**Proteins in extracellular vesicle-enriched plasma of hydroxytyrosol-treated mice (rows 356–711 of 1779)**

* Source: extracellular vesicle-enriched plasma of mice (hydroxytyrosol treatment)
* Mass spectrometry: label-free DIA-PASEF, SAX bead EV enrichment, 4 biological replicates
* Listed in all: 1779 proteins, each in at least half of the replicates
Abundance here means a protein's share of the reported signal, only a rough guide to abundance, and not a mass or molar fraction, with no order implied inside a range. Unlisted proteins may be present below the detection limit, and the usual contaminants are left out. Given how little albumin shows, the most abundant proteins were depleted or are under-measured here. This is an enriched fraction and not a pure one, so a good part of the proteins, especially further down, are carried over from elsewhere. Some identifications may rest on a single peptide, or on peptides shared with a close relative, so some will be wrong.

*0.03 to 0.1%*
Acan (Aggrecan core protein): known location: secreted and extracellular space; Acin1 (Apoptotic chromatin condensation inducer in the nucleus): known location: nucleus and nucleoplasm; Acta1 (Actin, alpha skeletal muscle): known location: cytoplasm and cytoskeleton; Actn1 (Alpha-actinin-1): known location: cytoplasm and cytoskeleton; Actn4 (Alpha-actinin-4): known location: nucleus and cytoplasm; Actr1a (Alpha-centractin): known location: cytoplasm and cytoskeleton; Actr1b (Beta-centractin): known location: cytoplasm and cytoskeleton; Actr2 (Actin-related protein 2): known location: cytoplasm and cytoskeleton; Adamtsl2 (ADAMTS-like protein 2): known location: secreted; Adh5 (Alcohol dehydrogenase class-3): known location: cytoplasm; Aebp1 (Adipocyte enhancer-binding protein 1): known location: secreted and cytoplasm; Afm (Afamin): known location: secreted; Agrn (Agrin): known location: synapse and cell membrane; Alad (Delta-aminolevulinic acid dehydratase): known location: cytoplasm and cytosol; Aldh2 (Aldehyde dehydrogenase, mitochondrial): known location: mitochondrion; Aldoa (Fructose-bisphosphate aldolase A): known location: cytoplasm and myofibril; Angpt2 (Angiopoietin-2): known location: secreted; Angptl8 (Angiopoietin-like protein 8): known location: secreted; Anp32a (Acidic leucine-rich nuclear phosphoprotein 32 family member A): known location: nucleus and cytoplasm; Anxa2 (Annexin A2): known location: secreted and extracellular space; Apoh (Beta-2-glycoprotein 1): known location: secreted.
Aqp1 (Aquaporin-1): known location: cell membrane; Arf4 (ADP-ribosylation factor 4): known location: Golgi and membrane; Arf5 (ADP-ribosylation factor 5): known location: Golgi and cytoplasm; Arih2 (E3 ubiquitin-protein ligase ARIH2): known location: nucleus and cytoplasm; Aspn (Asporin): known location: secreted and extracellular space; Atp2a2 (Sarcoplasmic/endoplasmic reticulum calcium ATPase 2): known location: endoplasmic reticulum and sarcoplasmic reticulum membrane; Atp2a3 (Sarcoplasmic/endoplasmic reticulum calcium ATPase 3): known location: endoplasmic reticulum and sarcoplasmic reticulum membrane; Atp5f1d (ATP synthase F(1) complex subunit delta, mitochondrial): known location: mitochondrion; Atp5f1e (ATP synthase F(1) complex subunit epsilon, mitochondrial): known location: mitochondrion; Atp5me (ATP synthase F(0) complex subunit e, mitochondrial): known location: mitochondrion; Atp5pb (ATP synthase peripheral stalk subunit b, mitochondrial): known location: mitochondrion; Atp5pd (ATP synthase peripheral stalk subunit d, mitochondrial): known location: mitochondrion; Atp6ap2 (Renin receptor): known location: endoplasmic reticulum and lysosome; B4galt1 (Beta-1,4-galactosyltransferase 1): known location: Golgi and cell membrane; B4galt5 (Beta-1,4-galactosyltransferase 5): known location: Golgi; B4gat1 (Beta-1,4-glucuronyltransferase 1): known location: Golgi; Babam1 (BRISC and BRCA1-A complex member 1): known location: cytoplasm and nucleus; Banf1 (Barrier-to-autointegration factor): known location: nucleus and chromosome; Bche (Cholinesterase): known location: secreted; Bgn (Biglycan): known location: secreted and extracellular space; Bmp1 (Bone morphogenetic protein 1): known location: Golgi and secreted.
Bsg (Basigin): known location: cell membrane and photoreceptor inner segment; Bzw1 (eIF5-mimic protein 2); C1qtnf5 (Complement C1q tumor necrosis factor-related protein 5): known location: secreted; C1rb (Complement C1r-B subcomponent): known location: secreted and cell surface; Ca2 (Carbonic anhydrase 2): known location: cytoplasm and cell membrane; Calm1/Calm2/Calm3 (Calmodulin-1): known location: cytoplasm and cytoskeleton; Calm4 (Calmodulin-4); Calu (Calumenin): known location: endoplasmic reticulum and Golgi; Cap1 (Adenylyl cyclase-associated protein 1): known location: cell membrane; Capn1 (Calpain-1 catalytic subunit): known location: cytoplasm and cell membrane; Capn2 (Calpain-2 catalytic subunit): known location: cytoplasm and cell membrane; Caprin1 (Caprin-1): known location: cytoplasm and cytoplasmic ribonucleoprotein granule; Capza1 (F-actin-capping protein subunit alpha-1): known location: cytoplasm and cytoskeleton; Capzb (F-actin-capping protein subunit beta): known location: cytoplasm and cytoskeleton; Cc2d1b (Coiled-coil and C2 domain-containing protein 1B): known location: nucleus; Cd109 (CD109 antigen): known location: cell membrane; Cd34 (Hematopoietic progenitor cell antigen CD34): known location: membrane; Cd36 (Platelet glycoprotein 4): known location: cell membrane and apical cell membrane; Cd74 (H-2 class II histocompatibility antigen gamma chain): known location: late endosome and lysosome; Cd9 (CD9 antigen): known location: cell membrane and membrane; Cdc42 (Cell division control protein 42 homolog): known location: cell membrane and midbody.
Cdh1 (Cadherin-1): known location: cell junction and adherens junction; Cdh3 (Cadherin-3): known location: cell membrane; Cdh5 (Cadherin-5): known location: cell junction and adherens junction; Cert1 (Ceramide transfer protein): known location: cytoplasm and Golgi; Ces2e (Pyrethroid hydrolase Ces2e): known location: microsome; Ces3a (Carboxylesterase 3A): known location: endoplasmic reticulum; Cfb (Complement factor B): known location: secreted and cell surface; Cfi (Complement factor I): known location: secreted and extracellular space; Chga (Chromogranin-A): known location: cytoplasmic vesicle and secretory vesicle; Chgb (Secretogranin-1): known location: secreted; Chst1 (Carbohydrate sulfotransferase 1): known location: Golgi; Chst15 (Carbohydrate sulfotransferase 15): known location: Golgi; Chst3 (Carbohydrate sulfotransferase 3): known location: Golgi; Clec3b (Tetranectin): known location: secreted; Clns1a (Methylosome subunit pICln): known location: cytoplasm and cytosol; Clta (Clathrin light chain A): known location: cytoplasmic vesicle membrane and membrane; Cnn2 (Calponin-2); Col15a1 (Collagen alpha-1(XV) chain): known location: secreted and extracellular space; Col18a1 (Collagen alpha-1(XVIII) chain): known location: secreted and extracellular space; Copb2 (Coatomer subunit beta'): known location: cytoplasm and cytosol; Cope (Coatomer subunit epsilon): known location: cytoplasm and Golgi.
Cops3 (COP9 signalosome complex subunit 3): known location: cytoplasm and nucleus; Cops4 (COP9 signalosome complex subunit 4): known location: cytoplasm and nucleus; Cops5 (COP9 signalosome complex subunit 5): known location: cytoplasm and cytosol; Cops6 (COP9 signalosome complex subunit 6): known location: cytoplasm and nucleus; Cops8 (COP9 signalosome complex subunit 8): known location: cytoplasm and nucleus; Coro1a (Coronin-1A): known location: cytoplasm and cytoskeleton; Coro1b (Coronin-1B): known location: cytoplasm and cytoskeleton; Coro7 (Coronin-7): known location: Golgi and cytoplasmic vesicle; Cox6b1 (Cytochrome c oxidase subunit 6B1): known location: mitochondrion; Cox6c (Cytochrome c oxidase subunit 6C): known location: mitochondrion; Cryab (Alpha-crystallin B chain): known location: cytoplasm and cytosol; Cs (Citrate synthase, mitochondrial): known location: mitochondrion; Cspg4 (Chondroitin sulfate proteoglycan 4): known location: cell membrane and apical cell membrane; Ctse (Cathepsin E): known location: endosome; Ctsg (Cathepsin G): known location: cell membrane and cytoplasmic granule; Cttn (Src substrate cortactin): known location: cytoplasm and cytoskeleton; Dbnl (Drebrin-like protein): known location: cytoplasm and cytoskeleton; Dmkn (Dermokine): known location: secreted; Dnajc3 (DnaJ homolog subfamily C member 3): known location: endoplasmic reticulum; Dnase1 (Deoxyribonuclease-1): known location: secreted and zymogen granule; Dsg2 (Desmoglein-2): known location: cell membrane and cell junction.
Dsp (Desmoplakin): known location: cell junction and desmosome; Dynll1 (Dynein light chain 1, cytoplasmic): known location: cytoplasm and cytoskeleton; Eef2 (Elongation factor 2): known location: cytoplasm and nucleus; Efemp1 (EGF-containing fibulin-like extracellular matrix protein 1): known location: secreted and extracellular space; Efemp2 (EGF-containing fibulin-like extracellular matrix protein 2): known location: secreted and extracellular space; Egfr (Epidermal growth factor receptor): known location: cell membrane and endoplasmic reticulum; Ehd4 (EH domain-containing protein 4): known location: early endosome membrane and recycling endosome membrane; Eif3d (Eukaryotic translation initiation factor 3 subunit D): known location: cytoplasm; Eif3e (Eukaryotic translation initiation factor 3 subunit E): known location: cytoplasm and nucleus; Eif5 (Eukaryotic translation initiation factor 5): known location: cytoplasm; Eif5a (Eukaryotic translation initiation factor 5A-1): known location: cytoplasm and nucleus; Eipr1 (EARP and GARP complex-interacting protein 1): known location: Golgi; Elob (Elongin-B): known location: nucleus; Emilin1 (EMILIN-1): known location: secreted and extracellular space; Eml2 (Echinoderm microtubule-associated protein-like 2): known location: cytoplasm and cytoskeleton; Eno1 (Alpha-enolase): known location: cytoplasm and cell membrane; Etf1 (Eukaryotic peptide chain release factor subunit 1): known location: cytoplasm; Etfb (Electron transfer flavoprotein subunit beta): known location: mitochondrion; F13a1 (Coagulation factor XIII A chain): known location: cytoplasm and secreted; F13b (Coagulation factor XIII B chain): known location: secreted; Fabp3 (Fatty acid-binding protein, heart): known location: cytoplasm.
Fbln5 (Fibulin-5): known location: secreted and extracellular space; Fcgr2 (Low affinity immunoglobulin gamma Fc region receptor II): known location: cell membrane and cytoplasm; Fcn1 (Ficolin-1): known location: secreted and cell membrane; Fermt3 (Fermitin family homolog 3): known location: cell projection and podosome; Flnb (Filamin-B): known location: cytoplasm and cell cortex; Flnc (Filamin-C): known location: cytoplasm and membrane; Foxd2/Foxq1/Foxd4/… (Forkhead box protein D2): known location: nucleus; Gcnt2 (N-acetyllactosaminide beta-1,6-N-acetylglucosaminyl-transferase): known location: Golgi; Ggh (Gamma-glutamyl hydrolase): known location: secreted and extracellular space; Gltpd2 (Glycolipid transfer protein domain-containing protein 2); Gnai2 (Guanine nucleotide-binding protein G(i) subunit alpha-2): known location: cytoplasm and cytoskeleton; Gnb1 (Guanine nucleotide-binding protein G(I)/G(S)/G(T) subunit beta-1); Gnb2 (Guanine nucleotide-binding protein G(I)/G(S)/G(T) subunit beta-2): known location: cytoplasm and perinuclear region; Got2 (Aspartate aminotransferase, mitochondrial): known location: mitochondrion and cell membrane; Gp5 (Platelet glycoprotein V): known location: membrane; Gp9 (Platelet glycoprotein IX): known location: membrane; Gps1 (COP9 signalosome complex subunit 1): known location: cytoplasm and nucleus; H1-3/H1-2 (Histone H1.3): known location: nucleus and chromosome; H2-L (H-2 class I histocompatibility antigen, L-D alpha chain): known location: membrane; H2az1/H2az2 (Histone H2A.Z): known location: nucleus and chromosome; Hapln1 (Hyaluronan and proteoglycan link protein 1): known location: secreted and extracellular space.
Hcls1 (Hematopoietic lineage cell-specific protein): known location: mitochondrion; Hgfac (Hepatocyte growth factor activator serine protease): known location: secreted; Hnrnpc (Heterogeneous nuclear ribonucleoproteins C1/C2): known location: nucleus; Hnrnph1 (Heterogeneous nuclear ribonucleoprotein H): known location: nucleus and nucleoplasm; Hnrnpu (Heterogeneous nuclear ribonucleoprotein U): known location: nucleus and chromosome; Hnrnpul2 (Heterogeneous nuclear ribonucleoprotein U-like protein 2): known location: nucleus; Hspa13 (Heat shock 70 kDa protein 13): known location: microsome and endoplasmic reticulum; Hspa4 (Heat shock 70 kDa protein 4): known location: cytoplasm; Hspb1 (Heat shock protein beta-1): known location: cytoplasm and nucleus; Hspd1 (60 kDa heat shock protein, mitochondrial): known location: mitochondrion; Hspe1 (10 kDa heat shock protein, mitochondrial): known location: mitochondrion; Hspg2 (Basement membrane-specific heparan sulfate proteoglycan core protein): known location: secreted and extracellular space; Hyou1 (Hypoxia up-regulated protein 1): known location: endoplasmic reticulum; Icam1 (Intercellular adhesion molecule 1): known location: membrane; Ighg2b (Immunoglobulin heavy constant gamma 2B): known location: cell membrane and secreted; Ighv1-84 (Immunoglobulin heavy variable 1-84); Igkv9-120 (Immunoglobulin kappa chain variable 9-120); Il1rap (Interleukin-1 receptor accessory protein): known location: cell membrane and secreted; Ilf3 (Interleukin enhancer-binding factor 3): known location: nucleus and nucleolus; Ilk (Scaffold protein ILK): known location: cell junction and focal adhesion; Inhca (Inhibitor of carbonic anhydrase): known location: secreted.
Insrr (Insulin receptor-related protein): known location: membrane; Itgb1 (Integrin beta-1): known location: cell membrane and cell projection; Itgbl1 (Integrin beta-like protein 1): known location: secreted; Jup (Junction plakoglobin): known location: cell junction and adherens junction; Kcnu1 (Potassium channel subfamily U member 1): known location: cell membrane and cytoplasm; Kct2 (Keratinocyte-associated transmembrane protein 2): known location: membrane; Kiaa0513 (Uncharacterized protein KIAA0513); Kpnb1 (Importin subunit beta-1): known location: cytoplasm and nucleus; Krt19 (Keratin, type I cytoskeletal 19); Krt8 (Keratin, type II cytoskeletal 8): known location: cytoplasm and nucleus; Lama2 (Laminin subunit alpha-2): known location: secreted and extracellular space; Lamb1 (Laminin subunit beta-1): known location: secreted and extracellular space; Lamc1 (Laminin subunit gamma-1): known location: secreted and extracellular space; Lamp1 (Lysosome-associated membrane glycoprotein 1): known location: lysosome and endosome membrane; Lamp2 (Lysosome-associated membrane glycoprotein 2): known location: lysosome and endosome membrane; Lcp1 (Plastin-2): known location: cytoplasm and cytoskeleton; Ldha (L-lactate dehydrogenase A chain): known location: cytoplasm; Lgals3bp (Galectin-3-binding protein): known location: secreted and extracellular space; Lifr (Leukemia inhibitory factor receptor): known location: cell membrane and secreted; Lims1 (LIM and senescent cell antigen-like-containing domain protein 1): known location: cell junction and focal adhesion; Lipc (Hepatic triacylglycerol lipase): known location: secreted.
Lmna (Prelamin-A/C): known location: nucleus and nucleoplasm; Lsm4 (U6 snRNA-associated Sm-like protein LSm4): known location: nucleus; Lsm5 (U6 snRNA-associated Sm-like protein LSm5): known location: nucleus; Lsm7 (U6 snRNA-associated Sm-like protein LSm7): known location: nucleus; Lsm8 (U6 snRNA-associated Sm-like protein LSm8): known location: nucleus; Ly6e (Lymphocyte antigen 6E): known location: cell membrane; Madcam1 (Mucosal addressin cell adhesion molecule 1): known location: membrane; Map3k2 (Mitogen-activated protein kinase kinase kinase 2): known location: cytoplasm and nucleus; Mfge8 (Lactadherin): known location: membrane and secreted; Mia3 (Transport and Golgi organization protein 1 homolog): known location: endoplasmic reticulum; Mif (Macrophage migration inhibitory factor): known location: secreted and cytoplasm; Mmp19 (Matrix metalloproteinase-19): known location: cell membrane and secreted; Mmp3 (Stromelysin-1): known location: secreted and extracellular space; Mmrn1 (Multimerin-1): known location: secreted; Mpig6b (Megakaryocyte and platelet inhibitory receptor G6b): known location: cell membrane; Mpo (Myeloperoxidase): known location: lysosome; Mug2 (Murinoglobulin-2): known location: secreted; Mup2 (Major urinary protein 2): known location: secreted; Mup20 (Major urinary protein 20): known location: secreted; Mup3 (Major urinary protein 3): known location: secreted; Myct1 (Myc target protein 1): known location: nucleus.
Myh9 (Myosin-9): known location: cytoplasm and cytoskeleton; Myl3 (Myosin light chain 3); Naca (Nascent polypeptide-associated complex subunit alpha, muscle-specific form): known location: cytoplasm and nucleus; Nap1l1 (Nucleosome assembly protein 1-like 1): known location: nucleus and cytoplasm; Nasp (Nuclear autoantigenic sperm protein): known location: cytoplasm and nucleus; Ncl (Nucleolin): known location: nucleus and nucleolus; Nherf1 (Na(+)/H(+) exchange regulatory cofactor NHE-RF1): known location: cytoplasm and apical cell membrane; Nid2 (Nidogen-2): known location: secreted and extracellular space; Nme2 (Nucleoside diphosphate kinase B): known location: cytoplasm and cell projection; Npm1 (Nucleophosmin): known location: nucleus and nucleolus; Nrdc (Nardilysin): known location: mitochondrion and cell projection; Nrp1 (Neuropilin-1): known location: mitochondrion and cell membrane; Nucb1 (Nucleobindin-1): known location: Golgi and cytoplasm; Oaf (Out at first protein homolog); Ogn (Mimecan): known location: secreted and extracellular space; Olfml2b (Olfactomedin-like protein 2B): known location: secreted; Omd (Osteomodulin): known location: secreted and extracellular space; Os9 (Protein OS-9): known location: endoplasmic reticulum; Ostf1 (Osteoclast-stimulating factor 1): known location: cytoplasm; P01636 (Ig kappa chain V-V region MOPC 149); P01662 (Ig kappa chain V-III region ABPC 22/PC 9245).
P01675 (Ig kappa chain V-VI region XRPC 44); P01786 (Ig heavy chain V region MOPC 47A); P01843 (Ig lambda-1 chain C region); P01864 (Ig gamma-2A chain C region secreted form): known location: secreted; P01878 (Ig alpha chain C region); P03977 (Ig kappa chain V-III region 50S10.1); P04940 (Ig kappa chain V-VI region NQ2-17.4.1); P04945 (Ig kappa chain V-VI region NQ2-6.1); P18525 (Ig heavy chain V region 5-84); P4ha2 (Prolyl 4-hydroxylase subunit alpha-2): known location: endoplasmic reticulum; Pacsin2 (Protein kinase C and casein kinase substrate in neurons protein 2): known location: cytoplasm and cytoskeleton; Pcbp1 (Poly(rC)-binding protein 1): known location: nucleus and cytoplasm; Pcdh12 (Protocadherin-12): known location: cell membrane and cell junction; Pdcd10 (Programmed cell death protein 10): known location: cytoplasm and Golgi; Pdgfc (Platelet-derived growth factor C): known location: cytoplasm and cytosol; Pdgfrb (Platelet-derived growth factor receptor beta): known location: cell membrane and cytoplasmic vesicle; Pdia3 (Protein disulfide-isomerase A3): known location: endoplasmic reticulum and melanosome; Pkdcc (Extracellular tyrosine-protein kinase PKDCC): known location: secreted and Golgi; Plec (Plectin): known location: cytoplasm and cytoskeleton; Plin3 (Perilipin-3): known location: lipid droplet and endosome membrane; Plxnb1 (Plexin-B1): known location: cell membrane.
Plxnb2 (Plexin-B2): known location: cell membrane; Podn (Podocan): known location: secreted and extracellular space; Postn (Periostin): known location: Golgi and secreted; Ppia (Peptidyl-prolyl cis-trans isomerase A): known location: cytoplasm and secreted; Ppib (Peptidyl-prolyl cis-trans isomerase B): known location: endoplasmic reticulum and melanosome; Ppic (Peptidyl-prolyl cis-trans isomerase C): known location: cytoplasm; Ppp1cb (Serine/threonine-protein phosphatase PP1-beta catalytic subunit): known location: cytoplasm and nucleus; Prdx1 (Peroxiredoxin-1): known location: cytoplasm; Prdx3 (Thioredoxin-dependent peroxide reductase, mitochondrial): known location: mitochondrion and cytoplasm; Psmc2 (26S proteasome regulatory subunit 7): known location: cytoplasm; Psmc5 (26S proteasome regulatory subunit 8): known location: cytoplasm and nucleus; Psmd14 (26S proteasome non-ATPase regulatory subunit 14); Psme2 (Proteasome activator complex subunit 2); Psme3 (Proteasome activator complex subunit 3): known location: nucleus and cytoplasm; Ptprg (Receptor-type tyrosine-protein phosphatase gamma): known location: membrane; Ptprz1 (Receptor-type tyrosine-protein phosphatase zeta): known location: cell membrane and secreted; Pttg1ip (Pituitary tumor-transforming gene 1 protein-interacting protein): known location: cell membrane and cytoplasm; Pura (Transcriptional activator protein Pur-alpha): known location: nucleus; Qsox2 (Sulfhydryl oxidase 2): known location: membrane; Rab10 (Ras-related protein Rab-10): known location: cytoplasmic vesicle membrane and Golgi; Rab11b (Ras-related protein Rab-11B): known location: recycling endosome membrane and cytoplasmic vesicle.
Rab21 (Ras-related protein Rab-21): known location: endoplasmic reticulum and Golgi; Rab27b (Ras-related protein Rab-27B): known location: membrane and late endosome; Rab32 (Ras-related protein Rab-32): known location: mitochondrion and cytoplasmic vesicle; Rab5c (Ras-related protein Rab-5C): known location: cell membrane and early endosome membrane; Rab7a (Ras-related protein Rab-7a): known location: cytoplasmic vesicle and phagosome membrane; Rac1 (Ras-related C3 botulinum toxin substrate 1): known location: cell membrane and melanosome; Rad23a (UV excision repair protein RAD23 homolog A): known location: nucleus; Rangap1 (Ran GTPase-activating protein 1): known location: cytoplasm and nucleus; Rap1a (Ras-related protein Rap-1A): known location: cell membrane and cell junction; Rbbp4 (Histone-binding protein RBBP4): known location: nucleus and chromosome; Rbbp7 (Histone-binding protein RBBP7): known location: nucleus; Reln (Reelin): known location: secreted and extracellular space; Rhoa (Transforming protein RhoA): known location: cell membrane and cytoplasm; Rhog (Rho-related GTP-binding protein RhoG): known location: cell membrane; Rpl12 (Large ribosomal subunit protein uL11): known location: cytoplasm; Rpl22 (Large ribosomal subunit protein eL22): known location: cytoplasm; Rpl23a (Large ribosomal subunit protein uL23): known location: cytoplasm and nucleus; Rpl30 (Large ribosomal subunit protein eL30): known location: cytoplasm; Rplp0 (Large ribosomal subunit protein uL10): known location: nucleus and cytoplasm; Rps16 (Small ribosomal subunit protein uS9): known location: cytoplasm and nucleus; Rps18 (Small ribosomal subunit protein uS13): known location: cytoplasm.
Rps3 (Small ribosomal subunit protein uS3): known location: cytoplasm and nucleus; Rps4x (Small ribosomal subunit protein eS4): known location: cytoplasm and nucleus; Rps8 (Small ribosomal subunit protein eS8): known location: cytoplasm and membrane; Rps9 (Small ribosomal subunit protein uS4): known location: cytoplasm and nucleus; Rpsa (Small ribosomal subunit protein uS2): known location: cell membrane and cytoplasm; Rsu1 (Ras suppressor protein 1); Rtn3 (Reticulon-3): known location: endoplasmic reticulum and Golgi; Sar1b (Small COPII coat GTPase SAR1B): known location: endoplasmic reticulum and Golgi; Scgb1a1 (Uteroglobin): known location: secreted; Selp (P-selectin): known location: cell membrane; Serpinb5 (Serpin B5): known location: secreted and extracellular space; Serpinf1 (Pigment epithelium-derived factor): known location: secreted and melanosome; Set (Protein SET): known location: cytoplasm and cytosol; Sh3bgrl3 (SH3 domain-binding glutamic acid-rich-like protein 3): known location: cytoplasm and cytosol; Skp1 (S-phase kinase-associated protein 1); Slamf1 (Signaling lymphocytic activation molecule): known location: cell membrane; Slc25a5 (ADP/ATP translocase 2): known location: mitochondrion and membrane; Sod3 (Extracellular superoxide dismutase [Cu-Zn]): known location: secreted and extracellular space; Srl (Sarcalumenin): known location: sarcoplasmic reticulum lumen and sarcoplasmic reticulum membrane; St13 (Hsc70-interacting protein): known location: cytoplasm; St8sia4 (CMP-N-acetylneuraminate-poly-alpha-2,8-sialyltransferase): known location: Golgi and secreted.
Stom (Stomatin): known location: cell membrane and cytoplasm; Tagln2 (Transgelin-2); Tcn2 (Transcobalamin-2): known location: secreted; Tgfb1 (Transforming growth factor beta-1 proprotein): known location: secreted and extracellular space; Thbd (Thrombomodulin): known location: membrane; Thbs2 (Thrombospondin-2); Timp3 (Metalloproteinase inhibitor 3): known location: secreted and extracellular space; Tln1 (Talin-1): known location: cell projection and ruffle membrane; Tmsb4x (Thymosin beta-4): known location: cytoplasm and cytoskeleton; Tnnc1 (Troponin C, slow skeletal and cardiac muscles); Tnni3 (Troponin I, cardiac muscle); Tnnt2 (Troponin T, cardiac muscle); Tpm1 (Tropomyosin alpha-1 chain): known location: cytoplasm and cytoskeleton; Tpm2 (Tropomyosin beta chain): known location: cytoplasm and cytoskeleton; Tpm3 (Tropomyosin alpha-3 chain): known location: cytoplasm and cytoskeleton; Tpm4 (Tropomyosin alpha-4 chain): known location: cytoplasm and cytoskeleton; Treml1 (Trem-like transcript 1 protein): known location: cell membrane and cytoplasm; Tsku (Tsukushi): known location: secreted; Tubb2a (Tubulin beta-2A chain): known location: cytoplasm and cytoskeleton; Txn (Thioredoxin): known location: nucleus and cytoplasm; Uap1 (UDP-N-acetylhexosamine pyrophosphorylase): known location: cytoplasm and cytosol.
Ube2h (Ubiquitin-conjugating enzyme E2 H); Ube2o ((E3-independent) E2 ubiquitin-conjugating enzyme UBE2O): known location: cytoplasm and nucleus; Ube2r2 (Ubiquitin-conjugating enzyme E2 R2); Ugp2 (UTP--glucose-1-phosphate uridylyltransferase): known location: cytoplasm; Uqcrc1 (Cytochrome b-c1 complex subunit 1, mitochondrial): known location: mitochondrion; Uqcrc2 (Cytochrome b-c1 complex subunit 2, mitochondrial): known location: mitochondrion; Uqcrfs1 (Cytochrome b-c1 complex subunit Rieske, mitochondrial): known location: mitochondrion; Vamp5 (Vesicle-associated membrane protein 5): known location: cell membrane and endomembrane system; Vamp8 (Vesicle-associated membrane protein 8): known location: lysosome and late endosome membrane; Vat1 (Synaptic vesicle membrane protein VAT-1 homolog): known location: cytoplasm and mitochondrion; Vcam1 (Vascular cell adhesion protein 1): known location: cell membrane and secreted; Vcan (Versican core protein): known location: secreted and extracellular space; Vcl (Vinculin): known location: cell membrane and cell junction; Vdac1 (Non-selective voltage-gated ion channel VDAC1): known location: mitochondrion and cell membrane; Vdac2 (Non-selective voltage-gated ion channel VDAC2): known location: mitochondrion and membrane; Vgf (Neurosecretory protein VGF): known location: secreted and cytoplasmic vesicle; Vim (Vimentin): known location: cytoplasm and cytoskeleton; Vnn3 (Vascular non-inflammatory molecule 3): known location: cell membrane; Was (Actin nucleation-promoting factor WAS): known location: cytoplasm and cytoskeleton; Ywhab (14-3-3 protein beta/alpha): known location: cytoplasm and melanosome.